# Homo sapiens OST4 Dolichyl-diphosphooligosaccharide--protein glycosyltransferase subunit 4

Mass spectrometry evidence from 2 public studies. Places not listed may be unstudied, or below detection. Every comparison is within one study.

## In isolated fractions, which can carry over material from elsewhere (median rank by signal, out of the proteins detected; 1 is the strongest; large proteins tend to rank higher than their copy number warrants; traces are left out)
pancreatic cancer cell lines, nucleus	no. 500 of 2800 (1 study)
Caco-2 cells, membranes	no. 710 of 2600 (1 study)

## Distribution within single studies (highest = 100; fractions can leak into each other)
Caco-2 cells membranes 100, PNT2 cells membranes 48, SK-BR-3 cells membranes 36